## Mannose/glucose ABC transporter, glucose-binding periplasmic protein (gtsA), Pseudomonas putida

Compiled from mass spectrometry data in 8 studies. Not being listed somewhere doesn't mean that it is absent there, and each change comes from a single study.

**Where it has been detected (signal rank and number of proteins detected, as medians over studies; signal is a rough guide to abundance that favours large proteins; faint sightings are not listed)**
• cultured cells  #58 of 2100 (8 studies, middle half 46 to 410)

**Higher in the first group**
• Pseudomonas putida KT2440 CRISPRi strains engineered for isoprenol production; CRISPRi PP_0368+PP_0528+PP_0812 vs control strain: 2.5-fold (n=3)
• Pseudomonas putida KT2440 CRISPRi strains engineered for isoprenol production; CRISPRi PP_0368+PP_0812+PP_0814 vs control strain: 1.7-fold (n=3)
• Pseudomonas putida KT2440 CRISPRi strains engineered for isoprenol production; CRISPRi PP_0812+PP_0813+PP_0814 vs control strain: 2-fold (n=3)
• Pseudomonas putida KT2440 CRISPRi strains engineered for isoprenol production; CRISPRi PP_0812+PP_0813+PP_1317 vs control strain: 1.7-fold (n=3); this study has 2 more such comparisons

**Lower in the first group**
• engineered Pseudomonas putida KT2440 strain grown in M9 minimal medium; p-coumarate added to D-alanine and L-malate vs D-alanine and L-malate alone: 14-fold (n=3)
• Pseudomonas putida KT2440 strain HGL0500 cultured in M9 glucose medium; isoprenol vs no isoprenol: 1.6-fold (n=3)
• Pseudomonas putida KT2440 strain HGL0638 cultured in M9 glucose medium; isoprenol vs no isoprenol: 3.6-fold (n=3)
• Pseudomonas putida KT2440 strain HGL0640 cultured in M9 glucose medium; isoprenol vs no isoprenol: 1.8-fold (n=3)
• Pseudomonas putida KT2440 CRISPRi strains engineered for isoprenol production; CRISPRi PP_0368+PP_0751+PP_4189 vs control strain: 1.5-fold (n=3)
• Pseudomonas putida KT2440 CRISPRi strains engineered for isoprenol production; CRISPRi PP_0751+PP_4192 vs control strain: 1.8-fold (n=3)
• rhamnolipid-producing Pseudomonas putida JAG1 (KT2440 derivative) cells grown in M9 mineral medium; acetate vs glucose as sole carbon source: 15-fold (n=5)